Title: Toxoplasma gondii putative ATP-citrate lyase (TGGT1_223840)

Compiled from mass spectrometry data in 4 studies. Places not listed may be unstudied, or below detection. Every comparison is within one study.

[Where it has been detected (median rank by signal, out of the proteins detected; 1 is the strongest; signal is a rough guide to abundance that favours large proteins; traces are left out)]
tachyzoites [no. 1100 of 4800 (2 studies, 960 to 1200)]
cultured cells [no. 1600 of 2600 (1 study)]

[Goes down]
iron depletion (deferoxamine) vs control, in Toxoplasma gondii GT1 tachyzoites purified from infected human foreskin fibroblast cultures: 1.7x (n=3)
1% oxygen vs 21% oxygen, in parasites with wild-type TgPRO, in Toxoplasma gondii tachyzoites (RH dKU80 background) complemented with TgPRO, grown in human fibroblasts and isolated: 1.3x (n=3)